**Pseudomonas putida PP_0673 Uncharacterized protein**

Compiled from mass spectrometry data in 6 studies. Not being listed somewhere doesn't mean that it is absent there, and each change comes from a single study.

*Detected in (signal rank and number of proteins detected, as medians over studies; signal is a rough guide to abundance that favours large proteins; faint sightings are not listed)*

* cultured cells	rank 900 of 2200 (4 studies, 530 to 1300)

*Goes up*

* 50 uM PQQ vs DMSO, start-phase culture — Pseudomonas putida KT2440 cells — 3.2× (n=4)
* acetate-evolved clone vs parental strain, both grown in 100 mM acetate — genome-reduced Pseudomonas putida KT2440 SEM1.4 cells grown on acetate minimal medium — 3.1× (n=4)
* gacA E197K and fabB L77P double mutant vs parental strain, both grown in 100 mM acetate — genome-reduced Pseudomonas putida KT2440 SEM1.4 cells grown on acetate minimal medium — 2.9× (n=4)

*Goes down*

* acetate vs glucose as carbon source — Pseudomonas putida KT2440 wild-type strain cultures — quantified only in WT glucose (n=3)
* 24 h vs 8 h in deepwell plates — Pseudomonas putida KT2440 engineered strain 2595 — quantified only in deepwell 8 h (n=3)
* 48 h vs 8 h in deepwell plates — Pseudomonas putida KT2440 engineered strain 2595 — quantified only in deepwell 8 h (n=3)
* 24 h vs 8 h in tubes — Pseudomonas putida KT2440 engineered strain 2595 — quantified only in tube 8 h (n=3)
* 48 h vs 8 h in tubes — Pseudomonas putida KT2440 engineered strain 2595 — quantified only in tube 8 h (n=3)
* 0.2 mM NaF vs no NaF in crcB deletion — Pseudomonas putida KT2440 cells in early exponential growth — 2× (n=3)